**Selenbp2 (Selenium-binding protein 2), Mus musculus**

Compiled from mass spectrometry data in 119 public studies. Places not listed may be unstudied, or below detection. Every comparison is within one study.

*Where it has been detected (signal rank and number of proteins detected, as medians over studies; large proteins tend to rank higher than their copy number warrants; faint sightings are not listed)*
liver [rank 96 of 4500 (91 studies, middle half 30 to 660)]
subcutaneous adipose tissue [rank 230 of 8700 (1 study)]
hepatocytes [rank 210 of 5300 (4 studies, 30 to 340)]
visceral adipose tissue [rank 280 of 8700 (1 study)]
colon (Mus musculus with Citrobacter rodentium) [rank 250 of 4700 (1 study)]
primary hepatocytes [rank 280 of 4900 (2 studies, 31 to 530)]
ileum [rank 450 of 1100 (1 study)]
ileum (Mus musculus with Schistosoma mansoni) [rank 450 of 1100 (1 study)]
tendon [rank 660 of 2300 (1 study)]
quadriceps muscle [rank 820 of 3100 (1 study)]
blood plasma [rank 430 of 800 (2 studies, 390 to 480)]
Th17 cells [rank 920 of 3100 (1 study)]
astrocytes [rank 2300 of 6100 (1 study)]
kidney [rank 3800 of 6700 (7 studies, 86 to 5400)]
hypothalamus [rank 3800 of 6300 (1 study)]
kidney tubules [rank 4000 of 6600 (1 study)]
N9 microglia [rank 4300 of 6300 (1 study)]
ML-1 cells [rank 4500 of 7000 (1 study)]

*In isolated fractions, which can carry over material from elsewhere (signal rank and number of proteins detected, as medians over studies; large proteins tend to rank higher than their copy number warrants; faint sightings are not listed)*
liver, extracellular vesicles [rank 29 of 1400 (1 study)]
liver, post-nuclear supernatant [rank 67 of 3800 (1 study)]
hepatocytes, culture medium [rank 66 of 1400 (1 study)]
kidney, decellularized extracellular matrix [rank 31 of 110 (1 study)]
striatum synaptosomes, synaptosomes [rank 690 of 2500 (1 study)]
liver, cytoplasm [rank 1800 of 6600 (1 study)]

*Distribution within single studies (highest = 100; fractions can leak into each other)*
liver 100, lung 51, kidney 39, skeletal muscle 36, down to telencephalon 21
liver 100, kidney 8, brain 7
liver 100, kidney 37, brain 11
liver 100, kidney 2

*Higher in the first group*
NPLC0393 vs no NPLC0393, both with CCl4, in liver of male C57BL/6 mice: 2.1-fold (n=3)
cold (5 °C) vs thermoneutral (30 °C), 3 weeks, in liver of male C57BL/6J mice: 2-fold (n=8)
tirapazamine-resistant subline (kept in 5 µM tirapazamine) vs parental line, in mouse MH22a hepatoma cells: 1.8-fold (n=3)
cold (5 °C) vs thermoneutral (30 °C), 3 weeks, in subcutaneous white adipose tissue of male C57BL/6J mice: 2.6-fold (n=5)
Mov10l1 conditional knockout vs littermate control, in testes of adult mice: 1.7-fold (n=5)

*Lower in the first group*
SEKI melanoma xenograft cachexia vs tumour-free controls, males, in liver of BALB/c nude mice: 2-fold (n=2)
CDAHFD vs regular chow, in liver of mice: 1.5-fold (n=6)
CCl4 vs olive oil control, in liver of male C57BL/6 mice: 4.4-fold (n=3)
MYC-driven hepatocellular carcinoma (MYC on) vs normal liver (MYC off), in liver of LAP-tTA/tetO-MYC mice: 4.8-fold (n=9)
HPRT1 DsiRNA lipid nanoparticles vs no lipid nanoparticles, LDLR knockout, in liver of mice: 1.5-fold (n=3)
advanced NASH (fibrotic) vs normal, in liver of mice: 1.7-fold (n=8)
Suox knockout vs wild type, in liver of mice: 3.3-fold (n=5)
high-fat diet vs regular chow diet, 6 months, in liver of Ldlr-deficient mice: 4-fold (n=6)
liver-specific Lonp1 knockout vs wild type, in liver of mice: 62-fold (n=3)
old (19-21 months) vs young adult (3-4 months), in liver of mice: 1.8-fold (n=5)
long-acting glucagon analogue vs vehicle, chow diet, in liver of mice: 1.9-fold (n=4)
Stat3 S727 mutant vs wild type, in in vitro differentiated Th17 T cells from mouse: 1.9-fold (n=4)

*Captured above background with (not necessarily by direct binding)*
TurboID pull-down vs general negative control, in TurboID streptavidin pull-downs from mouse embryonic fibroblast cells: 3-fold (n=5)

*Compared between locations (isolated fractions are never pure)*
kidney vs brain, in Mus musculus: 3.3-fold higher (n=2)
kidney vs liver, ZT7, in Mus musculus nuclear extract: quantified only in Liver ZT7 (n=3)
kidney vs liver, ZT10, in Mus musculus nuclear extract: quantified only in Liver ZT10 (n=3)
lobule layer 8 vs lobule layer 1, in hepatocytes sorted by CD73 and E-cadherin from mouse liver: 2.3-fold higher (n=5)
liver vs kidney, in Mus musculus: 2.6-fold higher (n=4)
liver vs brain, in Mus musculus: 14-fold higher (n=2)
liver vs brain, in Mus musculus: 9.1-fold higher (n=2)
lung vs liver, ZT7, in Mus musculus nuclear extract: quantified only in Liver ZT7 (n=3)
lung vs liver, ZT10, in Mus musculus nuclear extract: quantified only in Liver ZT10 (n=3)

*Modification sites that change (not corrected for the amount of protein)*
S53 phosphorylation (Q63836): Ybx1 shRNA knockdown vs non-targeting shRNA, in mouse Ba/F3 pro-B cells expressing JAK2 V617F: 3.1-fold lower (n=4)